Title: SAOUHSC_00844 Lipoprotein, Staphylococcus aureus

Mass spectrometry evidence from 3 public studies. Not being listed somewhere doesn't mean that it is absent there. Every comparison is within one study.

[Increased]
  ciprofloxacin-resistant Staphylococcus aureus (strain NCTC 8325 background); A549 cell infection environment vs TSB medium: 1.9× (n=3)

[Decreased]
  Staphylococcus aureus NCTC 8325 cells grown in B medium; sorafenib-resistant isolate (3rd) vs wild type: 1.8× (n=4)
  Staphylococcus aureus USA300 JE2 strains grown in Mueller-Hinton broth; monensin-resistant mutant 1 vs susceptible parent strain: 2.6× (n=2)
  Staphylococcus aureus USA300 JE2 strains grown in Mueller-Hinton broth; monensin-resistant mutant 2 vs susceptible parent strain: 4.6× (n=2)
  Staphylococcus aureus USA300 JE2 strains grown in Mueller-Hinton broth; monensin-resistant mutant 3 vs susceptible parent strain: 3.9× (n=2)
  Staphylococcus aureus USA300 JE2 strains grown in Mueller-Hinton broth; monensin-resistant mutant 4 vs susceptible parent strain: 5.4× (n=2)